# Cricetulus griseus LOC100774845 – Histone H2B

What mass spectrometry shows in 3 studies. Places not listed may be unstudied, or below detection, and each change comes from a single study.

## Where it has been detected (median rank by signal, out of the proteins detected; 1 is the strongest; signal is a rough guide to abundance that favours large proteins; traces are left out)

* CHO-K1 cells	rank 360 of 5000 (2 studies, 110 to 600)

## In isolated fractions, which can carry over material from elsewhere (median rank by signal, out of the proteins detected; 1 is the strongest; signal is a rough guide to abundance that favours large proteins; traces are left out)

* CHO cells, culture medium	rank 65 of 1400 (1 study)

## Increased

* Chinese hamster ovary CHO-K1 cells | ArtB subunit (7.25 µg/ml, 4 h) vs buffer | 1.6x (n=4)